== Escherichia coli pyrG CTP synthase ==

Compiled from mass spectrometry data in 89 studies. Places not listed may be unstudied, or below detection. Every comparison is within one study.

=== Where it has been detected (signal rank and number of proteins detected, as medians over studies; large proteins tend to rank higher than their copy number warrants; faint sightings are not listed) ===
• cultured cells (Escherichia coli with Escherichia virus T7): no. 100 of 2700 (1 study)
• cultured cells (Escherichia coli with Piromyces finnis): no. 180 of 1600 (1 study)
• cultured cells: no. 180 of 1600 (73 studies, middle half 140 to 280)
• cultured cells (Escherichia coli with Eggerthella lenta): no. 170 of 1300 (1 study)
• adhered cells: no. 160 of 1000 (1 study)
• biofilm: no. 240 of 2100 (2 studies, 220 to 270)
• cultured cells (Escherichia coli with Escherichia phage hildybeyeler): no. 270 of 2400 (1 study)
• SNU-C5 cells (Homo sapiens with Escherichia coli): no. 2800 of 9100 (1 study)

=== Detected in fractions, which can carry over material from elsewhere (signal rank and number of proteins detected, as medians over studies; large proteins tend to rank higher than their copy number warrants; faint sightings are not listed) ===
• cultured cells, membrane vesicles, gradient fraction 8: no. 43 of 2000 (1 study)
• cultured cells, membrane vesicles: no. 46 of 1500 (1 study)
• cultured cells, membrane vesicles, gradient fraction 10: no. 59 of 1100 (1 study)
• cultured cells, membrane vesicles, gradient fraction 11: no. 79 of 1900 (1 study)
• cultured cells, membrane vesicles, gradient fraction 7: no. 85 of 2000 (1 study)
• cultured cells, insoluble fraction: no. 81 of 1100 (3 studies, 68 to 340)
• cultured cells, 30S ribosomal particles: no. 85 of 1000 (1 study)
• cultured cells, membranes: no. 120 of 2000 (1 study)
• cultured cells, 20S particles: no. 92 of 1100 (1 study)
• cultured cells, OOPS interphase: no. 100 of 1100 (1 study)
• cultured cells, membrane vesicles, gradient fraction 6: no. 160 of 2000 (1 study)
• cultured cells, Tris-soluble fraction: no. 120 of 830 (1 study)
• cultured cells, inclusion bodies: no. 160 of 1100 (1 study)
• cultured cells, extracellular vesicles: no. 130 of 750 (1 study)
• cultured cells, membrane vesicles, gradient fraction 5: no. 220 of 2000 (1 study)
• cultured cells, soluble high molecular weight fraction: no. 220 of 1800 (1 study)
• culture medium (Escherichia phage lambda with Escherichia coli): no. 220 of 1500 (1 study)
• cultured cells, 40S particles: no. 180 of 1000 (1 study)
• cultured cells, 50S ribosomal particles: no. 180 of 860 (1 study)
• cultured cells, membrane vesicles, gradient fraction 4: no. 270 of 2000 (1 study)
• cultured cells, soluble fraction: no. 330 of 2100 (1 study)
• colony biofilm, outer membrane and extracellular matrix: no. 180 of 610 (1 study)

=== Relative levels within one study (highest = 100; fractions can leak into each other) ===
• fractions of cultured cells: membrane vesicles, gradient fraction 8 100, membrane vesicles 93, membrane vesicles, gradient fraction 7 69, membrane vesicles, gradient fraction 11 69, down to membrane vesicles, gradient fraction 3 31
• fractions of cultured cells: Tris-soluble fraction 100, Tris/SDS-soluble fraction 7, Tris/Triton X-100-soluble fraction 6

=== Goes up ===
• 90 min outgrowth vs stationary phase (0 min) — Escherichia coli K-12 cells growing in LB — 3.5-fold (n=2)
• hfq deletion vs wild type — Escherichia coli K-12 MG1655 cells grown in Gutnick minimal medium and nitrogen-starved for 24 h — 1.4-fold (n=3)
• 5x rnpA49 amplification vs rnpA49 parent, both at 30 C — Escherichia coli K-12 MG1655 cultures — 1.3-fold (n=2)
• glucose plus casamino acids vs glucose only, wild type — Escherichia coli BW25113 cells grown in M9 minimal medium — 2-fold (n=3)
• glucose plus casamino acids vs glucose only, argR deletion — Escherichia coli BW25113 cells grown in M9 minimal medium — 2-fold (n=3)
• glucose plus casamino acids vs glucose only, strain LY177 — Escherichia coli cells grown in M9 minimal medium — 2.4-fold (n=3)
• 0.05 mM IPTG vs no IPTG, phaB plasmid — engineered E. coli strain MX203 cultures — 1.9-fold (n=3)
• EPEC-0 infection (2 h) vs uninfected — human SNU-C5 colorectal cancer cells — 4.9-fold (n=2)
• EPEC-1 infection (2 h) vs uninfected — human SNU-C5 colorectal cancer cells — 21-fold (n=2)
• EPEC-2 infection (2 h) vs uninfected — human SNU-C5 colorectal cancer cells — 18-fold (n=2)
• EPEC-1 TirAA infection (2 h) vs uninfected — human SNU-C5 colorectal cancer cells — 26-fold (n=2)

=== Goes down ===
• norvaline added vs no addition, editing-deficient IleRS — Escherichia coli K-12 cells — 1.5-fold (n=4)
• early stationary phase vs exponential phase — Escherichia coli K-12 DH5α cells grown in M9LB medium — 1.6-fold (n=3)
• early stationary phase vs exponential phase — OOPS interphase (protein-RNA adducts) from UV-cross-linked Escherichia coli K-12 DH5α cells grown in M9LB medium — 1.6-fold (n=3)
• sdsR deletion vs wild type — Escherichia coli K-12 MG1655 cells grown in Gutnick minimal medium and nitrogen-starved for 24 h — 1.4-fold (n=3)
• Resc4 expression vs natural metC expression — soluble fraction of E. coli delta metC cells grown in minimal medium to stationary phase — 2-fold (n=3)

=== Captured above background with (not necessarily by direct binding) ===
• phosphohistidine analog probe pull-down vs methyl control probe pull-down — photoaffinity probe streptavidin pull-downs from Escherichia coli K-12 lysate — 3.8-fold (n=3)

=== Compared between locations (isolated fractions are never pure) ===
• Tris/Triton X-100-soluble fraction vs Tris-soluble fraction — Escherichia coli K-12 MG1655 cells grown in LB to early stationary phase — 10-fold lower (n=3)
• Tris/SDS-soluble fraction vs Tris-soluble fraction — Escherichia coli K-12 MG1655 cells grown in LB to early stationary phase — 13-fold lower (n=3)
• outer membrane vesicles vs parent whole bacteria — Escherichia coli cultured cells — 4.3-fold higher (n=3)